**PF3D7_1364800 – DNA-directed RNA polymerases I, II, and III subunit RPABC1, putative in Plasmodium falciparum [Q8ID59]**

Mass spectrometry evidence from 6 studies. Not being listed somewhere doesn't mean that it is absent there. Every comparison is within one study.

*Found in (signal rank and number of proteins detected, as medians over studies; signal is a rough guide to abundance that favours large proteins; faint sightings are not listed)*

* cultured cells (Plasmodium falciparum with Homo sapiens) — #360 of 2500 (1 study)
* asexual blood stage (Plasmodium falciparum with Homo sapiens) — #640 of 5900 (1 study)
* gametocytes — #710 of 4300 (1 study)
* cultured cells — #1200 of 3800 (2 studies, 760 to 1600)
* stage V gametocytes — #1300 of 2300 (1 study)

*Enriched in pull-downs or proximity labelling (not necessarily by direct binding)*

* BDP1-GFP pull-down vs control beads [GFP-trap pull-downs from nuclear extract of mixed-stage asexual Plasmodium falciparum 3D7 parasites]: 2.6-fold (n=4)